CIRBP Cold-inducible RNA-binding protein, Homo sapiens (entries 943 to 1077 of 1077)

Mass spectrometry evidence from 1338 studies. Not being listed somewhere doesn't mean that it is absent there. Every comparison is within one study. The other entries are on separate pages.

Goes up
• human pluripotent stem cells differentiating into cerebral organoids; 4 days vs 0 min of differentiation: 1.8-fold (n=4)
• human pluripotent stem cells differentiating into cerebral organoids; 8 days vs 0 min of differentiation: 2.2-fold (n=4)
• human SUM159 breast cancer cells; MZ1-resistant vs parental: 1.8-fold (n=4)
• human SW620 colorectal adenocarcinoma cells vs human SW480 colorectal adenocarcinoma cells; SW620 vs SW480 cells: 1.8-fold (n=3)
• human naive pluripotent stem cells differentiated in 2D culture toward trophectoderm; 2% DMSO vs N2B27 medium without DMSO: 1.6-fold
• human U-2 OS osteosarcoma cells; 32 °C vs 37 °C in non-silencing control cells: 2.6-fold (n=4)
• human U-2 OS osteosarcoma cells; 32 °C vs 37 °C in CPSF6 knockdown cells: 2.5-fold (n=4)
• human WaGa Merkel cell carcinoma cells; TA shRNA knockdown vs no knockdown, both with doxycycline for 9 days: 1.7-fold (n=3)
• human WaGa Merkel cell carcinoma cells; TA shRNA knockdown vs wild type (10 days): 1.6-fold (n=3)

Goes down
• human 22Rv1 prostate cancer cells; PeS-9 (4 µM, 48 h) vs DMSO vehicle: 2.7-fold (n=3)
• human acute myeloid leukaemia cells; TGS1 knockdown vs control shRNA: 2.2-fold (n=3)
• primary B cells isolated from human peripheral blood and cultured; EBV infection (4 days) vs uninfected: 1.6-fold (n=3)
• primary B cells isolated from human peripheral blood and cultured; EBV infection (7 days) vs uninfected: 1.8-fold (n=3)
• primary B cells isolated from human peripheral blood and cultured; EBV infection (14 days) vs uninfected: 1.9-fold (n=3)
• primary B cells isolated from human peripheral blood and cultured; EBV infection (28 days) vs uninfected: 1.8-fold (n=3)
• human bone marrow-derived mesenchymal stromal cells expanded in culture; adipogenic differentiation (14 days) vs undifferentiated: 2.4-fold (n=5)
• brain organoids derived from human induced pluripotent stem cells; prototypic OROV BeAn infection vs mock: 1.8-fold (n=3)
• brain organoids derived from human induced pluripotent stem cells; novel reassortant OROV infection vs mock: 1.7-fold (n=3)
• human Calu-3 lung adenocarcinoma cells; alpha variant SARS-CoV-2 (7 days) vs not infected: 1.3-fold (n=3)
• differentiated epithelial cells of human colon organoids grown in vitro vs stem cells of human colon organoids grown in vitro; differentiated cells vs stem cells: 1.8-fold (n=3)
• cultured human cells; covalent PIN1 inhibitor CL71 vs DMSO: 1.4-fold (n=2)
• cultured human cells; covalent PIN1 inhibitor CL74 vs DMSO: 1.4-fold (n=2)
• adipocytes differentiated in culture from stromal vascular fraction cells of human subcutaneous adipose tissue; rosiglitazone vs solvent control: 1.8-fold (n=7)
• pan-cytokeratin-positive keratinocytes laser-microdissected from FFPE skin biopsies of people; toxic epidermal necrolysis vs healthy skin: 2.2-fold (n=5)
• laser-microdissected epithelial cells from human fallopian tube lesions and high-grade serous carcinoma; invasive carcinoma vs FOXJ1-negative epithelium: 2.3-fold (n=6)
• human gingival fibroblasts cultured in vitro; HSV-1 infection 36 h vs 0 h: 1.7-fold (n=3)
• human gingival fibroblasts cultured in vitro; HSV-1 infection 48 h vs 0 h: 2.1-fold (n=3)
• human gingival fibroblasts cultured in vitro; HSV-1 infection 72 h vs 0 h: 2.3-fold (n=3)
• human HCT116 colorectal cancer cells; BRG1 knockout after 8 months vs early time point: 1.5-fold (n=2)
• human HEK293T cells; chronic heat stress 39 °C for 4 days vs 37 °C, wild type: 1.9-fold (n=3)
• human HEK293T cells; chronic heat stress 39 °C for 4 days vs 37 °C, Hsp90α knockout: 1.9-fold (n=3)
• human HEK293T cells; chronic heat stress 39 °C for 4 days vs 37 °C, Hsp90β knockout: 2.1-fold (n=3)
• human HEK293T cells; MG132 vs DMSO in cysteine-free medium: 1.9-fold (n=4)
• differentiated human HepaRG liver cells; 10 µM tebufenpyrad vs DMSO control, 24 h: 9.8-fold (n=3)
• human induced pluripotent stem cells undergoing hepatogenic differentiation; day 12 of HC3X differentiation vs day 0 undifferentiated: 1.6-fold (n=4)
• human Huh7 hepatoma cells; SARS-CoV infection (48 h) vs mock: 1.4-fold (n=3)
• lysosomes isolated by Lyso-IP from human K562 CRISPRi cells (total lysosomal extract); MYLIP knockdown vs non-targeting control: 1.5-fold (n=3)
• lysosomes isolated by Lyso-IP from human K562 CRISPRi cells (total lysosomal extract); ATP6V1E1 knockdown vs non-targeting control: 2-fold (n=3)
• human KGN granulosa tumor cells; PUM2 siRNA vs non-targeting siRNA: 1.7-fold (n=3)
• iPSC-derived kidney organoids at day 20 of differentiation; hypoxia (1% O2, 48 h) vs normoxia at day 20: 1.7-fold (n=4)
• human LNCaP prostate cancer cells grown as 3D organoids in matrix; bicalutamide-resistant vs parental: 1.6-fold (n=4)
• human LNCaP prostate cancer cells grown as 3D organoids in matrix; apalutamide-resistant vs parental: 1.6-fold (n=4)
• airway cells laser-microdissected from human lung tissue sections; fibrotic uninvolved airways vs non-fibrotic control airways: 1.9-fold (n=6)
• airway cells laser-microdissected from human lung tissue sections; fibrotic honeycomb airways vs non-fibrotic control airways: 2.7-fold (n=6)
• human MDA-MB-231 breast cancer cells; palbociclib (7 days) vs DMSO, in serum-containing medium: 1.8-fold (n=2)
• human MDA-MB-231 breast cancer cells; palbociclib (7 days) vs DMSO, serum-free medium for the last 24 h: 1.6-fold (n=3)
• human MDA-MB-231 triple-negative breast cancer cells; radioresistant vs parental (radiosensitive): 1.6-fold (n=3)
• human MDA-MB-435 cells; CPYPP (10 µM, 24 h) vs untreated: 2.2-fold (n=2)
• culture supernatant of human N/TERT keratinocytes grown on fibronectin; HPV8-E7 wild type vs empty vector: quantified only in empty vector (n=6)
• human OVCAR-8 ovarian cancer cells; ATG9A knockout vs sgGAL4 control: 1.7-fold (n=3)
• formalin-fixed paraffin-embedded pancreas tissue from people; pancreatic ductal adenocarcinoma vs normal: 2.2-fold (n=9)
• pancreatic cells differentiated in vitro from human embryonic stem cell line HUES8; day 59 duct-like organoids vs day 13 pancreatic progenitors: 1.5-fold (n=3)
• human PaTu-8902 pancreatic cancer cells; 500 nM brequinar (7 days) vs DMSO: 1.6-fold (n=3)
• human PaTu-8902 pancreatic cancer cells; 5 uM brequinar (7 days) vs DMSO: 3-fold (n=3)
• laser-microdissected cells from formalin-fixed prostate tissue of a patient with signet ring cell carcinoma; signet ring carcinoma cells vs non-cancerous epithelial cells: 2.2-fold (n=3)
• postmortem putamen of human donors; Parkinson's disease vs control: 2-fold (n=6)
• human ReNcell neural stem cells differentiated into neurons; day 18 vs day 0 of neuronal induction, 3D culture: 1.8-fold (n=2)
• human RPE1 cells arrested in G1 with palbociclib; palbociclib alone (enlarged) vs palbociclib plus Torin1 for 6 days: 1.7-fold (n=3)
• human RPE1 cells arrested in G1 with palbociclib; enlarged cells vs contact-inhibited cells, both in palbociclib for 6 days: 1.8-fold (n=3)
• skin biopsies of human volunteers and psoriasis patients; lesional vs normally looking skin of psoriasis patients: 1.7-fold (n=5)
• full-thickness skin biopsies from leg wounds of healthy older adults; 2 days after wounding vs 1 day after wounding: 2-fold (n=14)
• full-thickness skin biopsies from leg wounds of healthy older adults; 7 days after wounding vs 1 day after wounding: 1.9-fold (n=14)
• human SW1222 colorectal cancer cells; acidic pH 6.4 vs pH 7.4, both in hypoxia: 2.1-fold (n=3)
• human SW620 colorectal adenocarcinoma cells; Pladienolide B (1.5 nM, 48 h) vs untreated: 1.3-fold (n=3)
• formalin-fixed paraffin-embedded testis biopsies from men with azoospermia; Sertoli cell only syndrome vs obstructive azoospermia with normal spermatogenesis: 1.9-fold (n=9)
• formalin-fixed paraffin-embedded testis biopsies from men with azoospermia; Sertoli cell only syndrome vs hypospermatogenesis: 1.6-fold (n=9)
• human THP-1 cells; Semliki Forest virus infection vs mock: 2.1-fold (n=4)
• culture supernatant of human THP-1 cells; TNF plus cycloheximide (24 h) vs before treatment: 1.7-fold (n=4)
• tumour interstitial fluid from human skin tumour biopsies; squamous cell carcinoma vs basal cell carcinoma: 3.7-fold (n=7)
• human U-2 OS osteosarcoma cells; 39 °C vs 37 °C in CPSF6 knockdown cells: 1.8-fold (n=4)
• human VL-17A cells (HepG2 derivative overexpressing alcohol dehydrogenase and CYP2E1); 100 mM ethanol for 48 h vs untreated: 1.6-fold (n=5)

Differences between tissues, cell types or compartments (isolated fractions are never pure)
• Homo sapiens; primary adipocytes vs stromal vascular fraction: 2.7-fold lower (n=7)
• Homo sapiens culture medium; CAF secretome vs colorectal cancer cell secretome: 1.4-fold lower (n=9)
• Homo sapiens CD4+ T cells; nucleus vs cytosol, resting cells: 1.5-fold higher (n=3)
• Homo sapiens; CD8+ T cells vs B cells: 1.9-fold lower (n=4)
• FACS-sorted cells from human cerebral organoids carrying a DCX-YFP reporter; DCX-YFP high vs DCX-YFP negative cells, time point 1: 2.6-fold higher (n=3)
• microdissected layers of human developing neocortex; cortical plate vs ventricular zone: 3.2-fold higher (n=4, technical repeats)
• Homo sapiens cultured cells; nucleus vs cytoplasm in mock-infected cells: 16-fold higher (n=4)
• Homo sapiens; fibroblasts vs embryonic stem cells: 2-fold higher (n=3)
• laser-capture microdissected formalin-fixed lung tissue from humans; fibroblastic foci vs IPF alveoli: 4-fold higher (n=12)
• Homo sapiens; fibroblasts vs iPSCs: 1.3-fold higher (n=3)
• Homo sapiens foreskin fibroblasts; nuclear vs cytoplasmic fraction, mock-infected: 2.1-fold lower (n=3)
• FFPE IDH-wild-type glioblastoma tissue sections; red HAVOC partition vs bulk section: 1.7-fold higher (n=3)
• FFPE IDH-wild-type glioblastoma tissue sections; yellow vs red HAVOC partition: 1.5-fold lower (n=3)
• Homo sapiens hCMEC/D3 cells; plasma membrane vs crude membrane in hCMEC/D3 cells: 1.6-fold lower (n=3)
• Homo sapiens; HCT116 vs HCT15 cells, both with BSA vehicle: 2.2-fold higher (n=6)
• Homo sapiens HEK293F cells; nuclear fraction vs cytoplasmic fraction: 7.6-fold higher (n=4)
• human HEK293T cells expressing cleavable epitope-tagged REEP5; microsomes vs cell lysate: 2-fold higher (n=3)
• human HEK293T cells expressing cleavable epitope-tagged SEC61b; microsomes vs cell lysate: 2.1-fold higher (n=3)
• Homo sapiens; hepatic stellate cells vs hepatocytes: 2.4-fold higher (n=3)
• Homo sapiens; HepG2 cells vs PH5CH hepatocytes: 2-fold higher (n=3)
• Homo sapiens; HT-29 cells vs iPSCs: 1.9-fold lower (n=3)
• Homo sapiens; Huh-7 Lunet hepatoma cells vs HEK293 cells: 1.7-fold lower (n=4)
• Homo sapiens iPSC-derived cortical neurons; neurites vs somata, wild-type ZNF804A: 2.1-fold lower (n=5)
• sorted cells of the IDH1-mutant astrocytoma-derived line LGG275 after growth factor withdrawal; CD44-negative GLAST-negative oligodendrocyte-like cells vs CD44-positive GLAST-positive astrocyte-like cells: 1.7-fold higher (n=3)
• Homo sapiens; MCF-7 vs HEK293 cells: 2.3-fold higher (n=3)
• Homo sapiens; monocytes vs CD8+ T cells: 2.1-fold lower (n=4)
• human neural stem cells; nucleus vs whole cell input: 1.9-fold higher (n=4)
• human neural stem cells; nucleus vs cytosol: 2.3-fold higher (n=4)
• Homo sapiens; hSYN1::dTomato+ neurons vs SOX2::EGFP+ progenitors at day 40: 1.9-fold higher (n=3)
• Homo sapiens; PC3 vs 22RV1 cells, both vehicle controls in full medium: 2.4-fold lower (n=2)
• Homo sapiens; RKO cells vs iPSCs: 1.7-fold lower (n=3)
• Homo sapiens; SCC-25 cells vs HSC-6 cells: 1.7-fold lower (n=3)
• formalin-fixed paraffin-embedded mid-gestation human fetal brain tissue (14-16 gestational weeks); spinal cord vs cerebral cortex: 3.3-fold lower (n=6)
• Homo sapiens; subacromial bursa vs supraspinatus tendon: 2.3-fold lower (n=7)
• Homo sapiens; type 2 vs type 1 fibres, before training: 1.5-fold lower (n=4)

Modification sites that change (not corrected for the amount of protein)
• S130 phosphorylation (Q14011): human retinal pigment epithelial cells; USP7 inhibitor (2 h) vs untreated: 1.5-fold higher (n=3)
• S130 phosphorylation (Q14011): human retinal pigment epithelial cells; USP7 inhibitor (4 h) vs untreated: 2.4-fold higher (n=2)
• S130 phosphorylation (Q14011): human retinal pigment epithelial cells; okadaic acid vs untreated: 3.3-fold higher (n=3)
• S132 phosphorylation (Q14011): human PANC-1 pancreatic carcinoma cells; vvDD-IL2 vaccinia virus infection vs mock: 1.5-fold higher (n=4)
• S132 phosphorylation (Q14011): human retinal pigment epithelial cells; USP7 inhibitor (2 h) vs untreated: 1.7-fold higher (n=3)
• S132 phosphorylation (Q14011): human retinal pigment epithelial cells; USP7 inhibitor (4 h) vs untreated: 1.6-fold higher (n=2)
• S138 phosphorylation (Q14011): human BT-474 cells; 10% serum (10 min) vs untreated: 5.3-fold lower (n=4)
• S138 phosphorylation (Q14011): human cardiac myocytes (HCM) in culture; 10% serum (10 min) vs untreated: 1.6-fold lower (n=4)
• S138 phosphorylation (Q14011): human retinal pigment epithelial cells; okadaic acid vs untreated: 2.2-fold higher (n=3)
• S138 phosphorylation (Q14011): human RPE1 epithelial cells; DYRK1B-SFB overexpression (doxycycline, 36 h) vs DYRK1B control line: 2.6-fold higher (n=2)
• S146 phosphorylation (Q14011): human RPE1 epithelial cells; DYRK1B-SFB overexpression (doxycycline, 36 h) vs DYRK1B control line: 1.4-fold higher (n=2)
• S146 phosphorylation (Q14011): human pluripotent stem cells differentiating into cerebral organoids; 8 days vs 0 min of differentiation: 2.7-fold higher (n=4)
• S148 phosphorylation (Q14011): human retinal pigment epithelial cells; USP7 inhibitor (2 h) vs untreated: 1.8-fold higher (n=3)
• S148 phosphorylation (Q14011): human retinal pigment epithelial cells; USP7 inhibitor (4 h) vs untreated: 1.9-fold higher (n=2)
• S148 phosphorylation (Q14011): human retinal pigment epithelial cells; okadaic acid vs untreated: 1.6-fold higher (n=3)
• S148 phosphorylation (Q14011): human pluripotent stem cells differentiating into cerebral organoids; 4 days vs 0 min of differentiation: 1.8-fold higher (n=4)
• S148 phosphorylation (Q14011): human pluripotent stem cells differentiating into cerebral organoids; 8 days vs 0 min of differentiation: 2.8-fold higher (n=4)
• S152 phosphorylation (Q14011): human retinal pigment epithelial cells; USP7 inhibitor (2 h) vs untreated: 1.8-fold higher (n=3)
• S152 phosphorylation (Q14011): human retinal pigment epithelial cells; USP7 inhibitor (4 h) vs untreated: 1.8-fold higher (n=2)
• S152 phosphorylation (Q14011): human retinal pigment epithelial cells; okadaic acid vs untreated: 1.7-fold higher (n=3)
• S152 phosphorylation (Q14011): human pluripotent stem cells differentiating into cerebral organoids; 4 days vs 0 min of differentiation: 1.8-fold higher (n=4)
• S152 phosphorylation (Q14011): human pluripotent stem cells differentiating into cerebral organoids; 8 days vs 0 min of differentiation: 2.2-fold higher (n=4)
• S155 phosphorylation (Q14011): human MIA PaCa-2 pancreatic cancer cells; MRTX1257 (24 h) vs DMSO: 1.5-fold lower (n=4)
• S159 phosphorylation (Q14011): human OVCAR5 ovarian cancer cells; cisplatin for 24 h vs untreated, V5 control cells: 2.2-fold lower (n=4)
• S159 phosphorylation (Q14011): human OVCAR5 ovarian cancer cells; cisplatin for 24 h vs untreated, V5-CT45 cells: 1.9-fold lower (n=4)
• S159 phosphorylation (Q14011): human retinal pigment epithelial cells; USP7 inhibitor (2 h) vs untreated: 1.8-fold higher (n=3)
• S159 phosphorylation (Q14011): human retinal pigment epithelial cells; USP7 inhibitor (4 h) vs untreated: 2.9-fold higher (n=2)
• S159 phosphorylation (Q14011): human retinal pigment epithelial cells; okadaic acid vs untreated: 4.4-fold higher (n=3)
• Y167 phosphorylation (Q14011): human BL-2 Burkitt lymphoma cells; 30 min anti-IgM stimulation vs unstimulated, both with DMSO solvent: 1.8-fold higher (n=2)